## Gallus gallus Ring finger protein 213 (RNF213)

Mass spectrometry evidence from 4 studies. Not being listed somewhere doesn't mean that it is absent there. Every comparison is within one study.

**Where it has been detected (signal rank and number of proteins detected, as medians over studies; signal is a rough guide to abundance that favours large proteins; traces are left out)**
* bursa of Fabricius (Gallus gallus with Reticuloendotheliosis virus) | rank 1400 of 5600 (1 study)
* DT40 cells | rank 2000 of 4100 (1 study)
* liver | rank 2700 of 5300 (1 study)

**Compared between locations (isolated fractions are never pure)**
* migrasomes (collagen) vs cell body [Gallus gallus embryo cells]: 1.6× lower (n=3)
* migrasomes (trypsin) vs cell body [Gallus gallus embryo cells]: 1.8× lower (n=2)